Gdpd3 – Lysophospholipase D GDPD3, Mus musculus

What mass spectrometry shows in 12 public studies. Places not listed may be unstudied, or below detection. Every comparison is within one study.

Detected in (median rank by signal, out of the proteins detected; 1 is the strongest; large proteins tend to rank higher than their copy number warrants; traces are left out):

tear fluid — rank 580 of 1300 (2 studies, 110 to 1000)
urine — rank 760 of 2000 (1 study)
saliva — rank 1200 of 2700 (1 study)
paw skin — rank 2000 of 6900 (2 studies, 940 to 3000)
skin — rank 1900 of 5400 (2 studies, 1500 to 2300)
kidney — rank 4100 of 6600 (3 studies, 4100 to 4500)
stomach — rank 4700 of 7700 (3 studies, 2900 to 5100)

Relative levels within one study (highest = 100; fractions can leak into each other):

paw skin 100

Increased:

tear fluid of C57BL/6 mice; aged vs young, in males: 2.1-fold (n=11)